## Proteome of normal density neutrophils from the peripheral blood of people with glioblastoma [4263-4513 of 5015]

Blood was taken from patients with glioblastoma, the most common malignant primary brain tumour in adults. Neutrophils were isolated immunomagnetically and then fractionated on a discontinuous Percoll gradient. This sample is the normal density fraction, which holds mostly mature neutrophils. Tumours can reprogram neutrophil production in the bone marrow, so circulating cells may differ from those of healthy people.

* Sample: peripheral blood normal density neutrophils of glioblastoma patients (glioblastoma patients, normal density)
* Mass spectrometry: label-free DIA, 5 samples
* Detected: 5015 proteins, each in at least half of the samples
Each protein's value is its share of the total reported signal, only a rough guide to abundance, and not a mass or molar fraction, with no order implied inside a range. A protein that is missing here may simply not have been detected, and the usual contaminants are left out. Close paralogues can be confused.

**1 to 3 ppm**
* ABHD17A
* ABTB1
* ACP6
* ACSF2
* ACTR5
* ADAM15
* AFF1
* AFTPH
* AK1
* AKAP17A
* AKAP8
* ALDH1A1
* ALPK1
* AMT
* ANK2
* ANKK1
* ANKMY2
* APOBEC3C
* APTX
* AREL1
* ARFGAP3
* ARHGAP35
* ARID3B
* ARID4B
* ARK2N
* ARL15
* ARMC10
* ARSD
* ATG16L2
* B3GAT3
* BAG4
* BAK1
* BDH2
* BLOC1S3
* BRIX1
* C2CD2L
* C2orf49
* C6orf120
* CCDC69
* CCNDBP1
* CDC123
* CDC16
* CDC42SE1
* CDK7
* CDK9
* CEP120
* CERK
* CERS2
* CERS5
* CHML
* CHPF2
* CIP2A
* CLN3
* CNEP1R1
* CNNM3
* CNOT6L
* COA6
* CTDNEP1
* CYB561A3
* DCTN5
* DEPDC5
* DHX8
* DNAJC19
* DOK2
* DSN1
* DUS2
* DUSP1
* DYNLT3
* E2F3
* EIF2B2
* ELAC2
* ELF1
* ELOVL1
* ERCC2
* ERCC3
* ERI3
* EXOSC1
* EXOSC3
* FAM136A
* FAM151B
* FAM50A
* FAM76B
* FKBP11
* FOXO3
* GAB2
* GABPB1
* GALNT10
* GAPT
* GATAD1
* GLT1D1
* GMEB2
* GNA15
* GNG2
* GNPNAT1
* GOLGA5
* GOLM2
* GOPC
* GOSR1
* GTF3C3
* GTF3C5
* H1-1
* H1-3
* HACE1
* HAUS5
* HCCS
* HMG20A
* HPF1
* HSPB1
* IDI1
* IER3IP1
* IL6R
* IP6K1
* IPO13
* ISOC2
* KAT7
* KATNA1
* KCTD10
* KDSR
* KMT2D
* L2HGDH
* LRMDA
* LYAR
* LYSMD2
* M6PR
* MAIP1
* MAN2A1
* MARCHF5
* MBLAC2
* MBP
* MCEE
* MCRIP1
* MEAK7
* MED1
* MED14
* MED24
* MEPCE
* METTL26
* METTL3
* MIDEAS
* MKRN2
* MLST8
* MLYCD
* MPPE1
* MRPL11
* MRPL44
* MRRF
* MT-CO1
* MT-ND4
* MTIF2
* MTX2
* NAA80
* NACC1
* NCAPD2
* NEDD1
* NSMCE1
* NUP35
* ODR4
* OLAH
* ORC2
* ORC4
* PARP16
* PDCL3
* PDK1
* PELI2
* PGS1
* PHF20L1
* PIK3R6
* PLXDC2
* PMF1
* POGLUT1
* POLDIP2
* POM121C
* POT1
* PPIL2
* PPP1R3B
* PRPF39
* PUM2
* RAB2B
* RABAC1
* RABGAP1L
* RBM23
* RBM38
* RBM42
* RBM5
* RBP4
* RERE
* RHBDF2
* RNF135
* RNF24
* RNF41
* RNGTT
* RPP30
* RPRD2
* RSBN1L
* RYBP
* SAP30BP
* SDF2
* SDR39U1
* SELPLG
* SERPING1
* SGTB
* SIGLEC10
* SIPA1L2
* SLC15A3
* SLC35A4
* SLC35D1
* SLC36A1
* SMAD4
* SMG9
* SMYD5
* SNX14
* SRCAP
* STK3
* STRBP
* STX18
* TAF4
* TAF6L
* TANC2
* TCF25
* TEP1
* THAP11
* THG1L
* TIMM17B
* TIMM9
* TK2
* TLE1/TLE4
* TMEM126A
* TMEM164
* TMEM165
* TMEM209
* TMEM68
* TNFSF12/TNFSF13
* TOM1L2
* TOP2A
* TPST1
* TPST2
* TYROBP
* UBL4A
* UBTD2
* UBXN2B
* USP10
* UVRAG
* VEZF1
* VTI1A
* WASHC2A
* WBP4
* WNK2
* ZBTB7B
* ZCCHC17
* ZFAND2B
* ZNF524